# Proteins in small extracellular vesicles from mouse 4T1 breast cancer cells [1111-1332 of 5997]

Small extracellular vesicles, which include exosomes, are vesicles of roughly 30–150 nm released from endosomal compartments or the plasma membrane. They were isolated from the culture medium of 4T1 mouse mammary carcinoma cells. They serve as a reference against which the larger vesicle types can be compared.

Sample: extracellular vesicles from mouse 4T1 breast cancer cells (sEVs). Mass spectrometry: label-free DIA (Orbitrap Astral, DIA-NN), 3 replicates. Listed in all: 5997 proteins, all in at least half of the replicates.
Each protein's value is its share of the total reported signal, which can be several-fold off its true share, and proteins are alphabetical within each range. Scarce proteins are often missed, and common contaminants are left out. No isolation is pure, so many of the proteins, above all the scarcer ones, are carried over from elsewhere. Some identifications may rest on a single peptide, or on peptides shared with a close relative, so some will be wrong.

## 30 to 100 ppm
* Aacs [Q9D2R0]; annotated in: cytoplasm and cytosol
* Abcc1 [O35379]; annotated in: cell membrane and basolateral cell membrane
* Abracl [Q4KML4]
* Acan [Q61282]; annotated in: secreted and extracellular space
* Acvr1 [P37172]; annotated in: membrane
* Adam15 [O88839]; annotated in: endomembrane system and cell junction
* Adam9 [Q61072]; annotated in: cell membrane
* Adsl [P54822]
* Ahcyl1 [Q80SW1]; annotated in: endoplasmic reticulum and cytoplasm
* Ahsa1 [Q8BK64]; annotated in: cytoplasm and cytosol
* Ak2 [Q9WTP6]; annotated in: mitochondrion
* Akr7a2 [Q8CG76]; annotated in: mitochondrion and Golgi
* Aldh2 [P47738]; annotated in: mitochondrion
* Aldh3a1 [P47739]; annotated in: cytoplasm
* Aldh3b1 [Q80VQ0]; annotated in: cell membrane
* Angptl2 [Q9R045]; annotated in: secreted
* Arcn1 [Q5XJY5]; annotated in: cytoplasm and Golgi
* Arhgef7 [Q9ES28]; annotated in: cell junction and focal adhesion
* Asah1 [Q9WV54]; annotated in: lysosome and secreted
* Atp6v1e1 [P50518]; annotated in: apical cell membrane and cytoplasmic vesicle
* Bag2 [Q91YN9]
* Bag5 [Q8CI32]
* Brk1 [Q91VR8]; annotated in: cytoplasm and cytoskeleton
* Cacna1c [Q01815]; annotated in: cell membrane and sarcolemma
* Capn7 [Q9R1S8]; annotated in: nucleus
* Cbx3 [P23198]; annotated in: nucleus
* Cc2d1a [Q8K1A6]; annotated in: cytoplasm and nucleus
* Cc2d1b [Q8BRN9]; annotated in: nucleus
* Ccdc51 [Q3URS9]; annotated in: mitochondrion
* Ccn1 [P18406]; annotated in: secreted
* Cdc16 [Q8R349]
* Chmp6 [P0C0A3]; annotated in: endomembrane system and endosome membrane
* Cnn3 [Q9DAW9]
* Col12a1 [Q60847]; annotated in: secreted and extracellular space
* Copb2 [O55029]; annotated in: cytoplasm and cytosol
* Copg1 [Q9QZE5]; annotated in: cytoplasm and cytosol
* Cpe [Q00493]; annotated in: cytoplasmic vesicle and secretory vesicle
* Cpsf6 [Q6NVF9]; annotated in: nucleus and nucleoplasm
* Csk [P41241]; annotated in: cytoplasm and cell membrane
* Csnk1d [Q9DC28]; annotated in: cytoplasm and nucleus
* Csnk1g1 [Q8BTH8]; annotated in: cytoplasm
* Ctdsp1 [P58466]; annotated in: nucleus
* Ctps2 [P70303]
* Cyth2 [P63034]; annotated in: cell membrane and cytoplasm
* Daam1 [Q8BPM0]; annotated in: cytoplasm and cytoskeleton
* Ddah1 [Q9CWS0]
* Ddx1 [Q91VR5]; annotated in: nucleus and cytoplasm
* Ddx21 [Q9JIK5]; annotated in: nucleus and nucleolus
* Ddx39b [Q9Z1N5]; annotated in: nucleus and cytoplasm
* Dek [Q7TNV0]; annotated in: nucleus
* Dnase1l1 [Q9D7J6]; annotated in: endoplasmic reticulum
* Dnm2 [P39054]; annotated in: cytoplasm and cytoskeleton
* Eif1 [P48024]; annotated in: cytoplasm
* Eif2a [Q8BJW6]
* Eif2s2 [Q99L45]; annotated in: cytoplasm and cytosol
* Eif4h [Q9WUK2]; annotated in: cytoplasm and perinuclear region
* Eif5b [Q05D44]; annotated in: cytoplasm
* Elob [P62869]; annotated in: nucleus
* Eloc [P83940]; annotated in: nucleus
* Epb41 [P48193]; annotated in: nucleus and cytoplasm
* Erbin [Q80TH2]; annotated in: cell junction and hemidesmosome
* Ergic1 [Q9DC16]; annotated in: endoplasmic reticulum and Golgi
* F13a1 [Q8BH61]; annotated in: cytoplasm and secreted
* F2r [P30558]; annotated in: cell membrane
* Fam171a2 [A2A699]; annotated in: membrane
* Fdps [Q920E5]; annotated in: cytoplasm
* Flnc [Q8VHX6]; annotated in: cytoplasm and membrane
* Flrt3 [Q8BGT1]; annotated in: cell membrane and presynaptic cell membrane
* Flvcr1 [B2RXV4]; annotated in: cell membrane and mitochondrion
* Fyn [P39688]; annotated in: cytoplasm and nucleus
* Galnt2 [Q6PB93]; annotated in: Golgi and secreted
* Ganab [Q8BHN3]; annotated in: endoplasmic reticulum and Golgi
* Gcn1 [E9PVA8]; annotated in: cytoplasm
* Gfus [P23591]
* Ggh [Q9Z0L8]; annotated in: secreted and extracellular space
* Gipc2 [Q9Z2H7]; annotated in: cytoplasm
* Gorasp2 [Q99JX3]; annotated in: Golgi and endoplasmic reticulum
* Gpc4 [P51655]; annotated in: cell membrane and secreted
* Gpi [P06745]; annotated in: cytoplasm and secreted
* Grhpr [Q91Z53]
* Gspt1 [Q8R050]
* Hnrnpa3 [Q8BG05]; annotated in: nucleus
* Hnrnpc [Q9Z204]; annotated in: nucleus
* Hnrnpm [Q9D0E1]; annotated in: nucleus
* Hnrnpul2 [Q00PI9]; annotated in: nucleus
* Hyou1 [Q9JKR6]; annotated in: endoplasmic reticulum
* Ifit1 [Q64282]; annotated in: cytoplasm
* Ifngr1 [P15261]; annotated in: cell membrane
* Ifrd1 [P19182]
* Ilf2 [Q9CXY6]; annotated in: nucleus and nucleolus
* Ilf3 [Q9Z1X4]; annotated in: nucleus and nucleolus
* Ilk [O55222]; annotated in: cell junction and focal adhesion
* Inpp5a [Q7TNC9]; annotated in: cell membrane and cell projection
* Itgb1bp1 [O35671]; annotated in: nucleus and cytoplasm
* Itm2b [O89051]; annotated in: Golgi and cell membrane
* Kdm1a [Q6ZQ88]; annotated in: nucleus and chromosome
* Kiaa0319l [Q8K135]; annotated in: cytoplasmic granule membrane and Golgi
* Kpna2 [P52293]; annotated in: cytoplasm and nucleus
* Las1l [A2BE28]; annotated in: nucleus and nucleolus
* Ldlr [P35951]; annotated in: cell membrane and membrane
* Lipg [Q9WVG5]; annotated in: secreted
* Llgl2 [Q3TJ91]; annotated in: cytoplasm
* Lrba [Q9ESE1]; annotated in: cell membrane and endoplasmic reticulum
* Lrp6 [O88572]; annotated in: cell membrane and endoplasmic reticulum
* Map1s [Q8C052]; annotated in: nucleus and cytoplasm
* Map2k2 [Q63932]; annotated in: cytoplasm and membrane
* Mapk3 [Q63844]; annotated in: cytoplasm and nucleus
* Mat1a [Q91X83]
* Mcm5 [P49718]; annotated in: nucleus and chromosome
* Mcts1 [Q9DB27]; annotated in: cytoplasm
* Met [P16056]; annotated in: membrane
* Mob4 [Q6PEB6]; annotated in: cytoplasm and perinuclear region
* Mtmr2 [Q9Z2D1]; annotated in: cytoplasm and early endosome membrane
* Mycbp2 [Q7TPH6]; annotated in: nucleus and cell projection
* Myo1d [Q5SYD0]; annotated in: cytoplasm and perikaryon
* Naa15 [Q80UM3]; annotated in: cytoplasm and nucleus
* Naa50 [Q6PGB6]; annotated in: cytoplasm and nucleus
* Ndfip1 [Q8R0W6]; annotated in: endosome membrane and Golgi
* Nfib [P97863]; annotated in: nucleus
* Nhsl3 [A2A7S8]
* Nipbl [Q6KCD5]; annotated in: nucleus and chromosome
* Nolc1 [E9Q5C9]; annotated in: nucleus and nucleolus
* Npc2 [Q9Z0J0]; annotated in: secreted and endoplasmic reticulum
* Npepps [Q11011]; annotated in: cytoplasm and cytosol
* Nrbp1 [Q99J45]; annotated in: cytoplasm and cell cortex
* Nt5c [Q9JM14]; annotated in: cytoplasm
* Nudc [O35685]; annotated in: cytoplasm and cytoskeleton
* Nudt5 [Q9JKX6]; annotated in: nucleus
* Nup93 [Q8BJ71]; annotated in: nucleus and nuclear pore complex
* Oaf [Q8QZR4]
* P4hb [P09103]; annotated in: endoplasmic reticulum and melanosome
* Pank4 [Q80YV4]; annotated in: cytoplasm
* Pard3 [Q99NH2]; annotated in: cytoplasm and endomembrane system
* Park7 [Q99LX0]; annotated in: cell membrane and cytoplasm
* Pdap1 [Q3UHX2]
* Pde2a [Q922S4]; annotated in: cytoplasm and mitochondrion
* Pdlim5 [Q8CI51]; annotated in: postsynaptic density and presynapse
* Pfkp [Q9WUA3]; annotated in: cytoplasm
* Phospho1 [Q8R2H9]; annotated in: extracellular vesicle
* Pld3 [O35405]; annotated in: endoplasmic reticulum and lysosome
* Podxl [Q9R0M4]; annotated in: apical cell membrane and cell projection
* Prmt5 [Q8CIG8]; annotated in: cytoplasm and nucleus
* Prss23 [Q9D6X6]; annotated in: secreted
* Psen1 [P49769]; annotated in: endoplasmic reticulum and Golgi
* Psmb2 [Q9R1P3]; annotated in: cytoplasm and nucleus
* Psmb8 [P28063]; annotated in: cytoplasm and nucleus
* Ptp4a1 [Q63739]; annotated in: cell membrane and early endosome
* Ptprj [Q64455]; annotated in: cell membrane and cell projection
* Ptprs [B0V2N1]; annotated in: cell membrane and cell projection
* Qdpr [Q8BVI4]
* Rab12 [P35283]; annotated in: recycling endosome membrane and lysosome
* Rab27a [Q9ERI2]; annotated in: membrane and melanosome
* Rabl3 [Q9D4V7]
* Rad23b [P54728]; annotated in: nucleus and cytoplasm
* Rer1 [Q9CQU3]; annotated in: Golgi
* Rexo2 [Q9D8S4]; annotated in: mitochondrion and cytoplasm
* Rhobtb3 [Q9CTN4]; annotated in: Golgi
* Rnps1 [Q99M28]; annotated in: nucleus and cytoplasm
* Rps29 [P62274]; annotated in: cytoplasm and cytosol
* Rrp1 [P56183]; annotated in: nucleus and nucleolus
* Rufy1 [Q8BIJ7]; annotated in: early endosome membrane
* Scrib [Q80U72]; annotated in: cell membrane and cell junction
* Septin11 [Q8C1B7]; annotated in: cytoplasm and cytoskeleton
* Serpinb6 [Q60854]; annotated in: cytoplasm
* Serpine1 [P22777]; annotated in: secreted
* Set [Q9EQU5]; annotated in: cytoplasm and cytosol
* Sf3b2 [Q3UJB0]; annotated in: nucleus
* Sh3bp4 [Q921I6]; annotated in: membrane and clathrin-coated pit
* Sigirr [Q9JLZ8]; annotated in: membrane
* Skp1 [Q9WTX5]
* Slc11a1 [P41251]; annotated in: late endosome membrane and lysosome
* Slc12a4 [Q9JIS8]; annotated in: cell membrane
* Slc4a7 [Q8BTY2]; annotated in: basolateral cell membrane and apical cell membrane
* Slc5a6 [Q5U4D8]; annotated in: cell membrane and apical cell membrane
* Smarca5 [Q91ZW3]; annotated in: nucleus and chromosome
* Snd1 [Q78PY7]; annotated in: cytoplasm and nucleus
* Snrnp40 [Q6PE01]; annotated in: nucleus
* Snrpg [P62309]; annotated in: cytoplasm and cytosol
* Sod1 [P08228]; annotated in: cytoplasm and nucleus
* Srpra [Q9DBG7]; annotated in: endoplasmic reticulum
* Stard3nl [Q9DCI3]; annotated in: late endosome membrane
* Stx8 [O88983]; annotated in: membrane
* Stxbp1 [O08599]; annotated in: cytoplasm and cytosol
* Sumo2 [P61957]; annotated in: nucleus and pml body
* Supt16h [Q920B9]; annotated in: nucleus and chromosome
* Syngr1 [O55100]; annotated in: cytoplasmic vesicle and secretory vesicle
* Sypl1 [O09117]; annotated in: cytoplasmic vesicle membrane and melanosome
* Tbcb [Q9D1E6]; annotated in: cytoplasm and cytoskeleton
* Thoc1 [Q8R3N6]; annotated in: nucleus and nucleoplasm
* Tmem109 [Q3UBX0]; annotated in: nucleus and endoplasmic reticulum
* Tmem161b [Q8C2L6]; annotated in: cell membrane
* Tmem165 [P52875]; annotated in: Golgi
* Tns2 [Q8CGB6]; annotated in: cell junction and focal adhesion
* Tom1 [O88746]; annotated in: cytoplasm and endosome membrane
* Top2b [Q64511]; annotated in: nucleus and nucleolus
* Tpm3 [P21107]; annotated in: cytoplasm and cytoskeleton
* Tpm4 [Q6IRU2]; annotated in: cytoplasm and cytoskeleton
* Trim28 [Q62318]; annotated in: nucleus
* Trmt1 [Q3TX08]; annotated in: mitochondrion and nucleus
* Tspan15 [F7BWT7]; annotated in: cell membrane and late endosome membrane
* Tubb1 [A2AQ07]; annotated in: cytoplasm and cytoskeleton
* Tubb2a [Q7TMM9]; annotated in: cytoplasm and cytoskeleton
* Uba6 [Q8C7R4]
* Ubac2 [Q8R1K1]; annotated in: endoplasmic reticulum
* Ube2k [P61087]; annotated in: cytoplasm
* Ube4a [E9Q735]; annotated in: cytoplasm
* Umps [P13439]
* Unc5b [Q8K1S3]; annotated in: cell membrane and membrane raft
* Unc80 [Q8BLN6]; annotated in: cell membrane and cell projection
* Usp10 [P52479]; annotated in: cytoplasm and nucleus
* Usp47 [Q8BY87]; annotated in: cytoplasm
* Usp5 [P56399]; annotated in: cytoplasm and stress granule
* Usp7 [Q6A4J8]; annotated in: nucleus and cytoplasm
* Utp15 [Q8C7V3]; annotated in: nucleus and nucleolus
* Vamp7 [P70280]; annotated in: cytoplasmic vesicle and secretory vesicle membrane
* Vps29 [Q9QZ88]; annotated in: cytoplasm and membrane
* Vta1 [Q9CR26]; annotated in: cytoplasm and endosome membrane
* Wbp2 [P97765]; annotated in: cytoplasm and nucleus
* Wdr48 [Q8BH57]; annotated in: nucleus and cytoplasm
* Xpo7 [Q9EPK7]; annotated in: cytoplasm and nucleus
* Xrcc6 [P23475]; annotated in: nucleus and chromosome
* Yars1 [Q91WQ3]; annotated in: cytoplasm and nucleus